**Gm11214 – Predicted gene 11214, Mus musculus [V9GX06]**

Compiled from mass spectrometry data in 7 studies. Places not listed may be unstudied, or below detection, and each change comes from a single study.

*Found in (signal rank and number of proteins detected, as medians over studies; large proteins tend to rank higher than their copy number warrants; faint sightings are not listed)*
quadriceps muscle	#190 of 3100 (1 study)
midbrain	#570 of 5100 (1 study)
pluripotent stem cells	#1900 of 7000 (1 study)
muscle	#2200 of 3500 (1 study)

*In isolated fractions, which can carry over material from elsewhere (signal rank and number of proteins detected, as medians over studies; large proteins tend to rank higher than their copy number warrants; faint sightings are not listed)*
cultured cancer cell lines, extracellular vesicles	#260 of 1400 (1 study)

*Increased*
CMTR1 conditional knockout (Emx1-Cre) vs wild type — hippocampus of 10-week-old male mice — 1.4× (n=4)

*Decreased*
LPS vs untreated, in ROSA control knockout cells — RAW264.7-Dox-Cas9 mouse macrophage cells with Cas9 induced by doxycycline — 3.7× (n=3)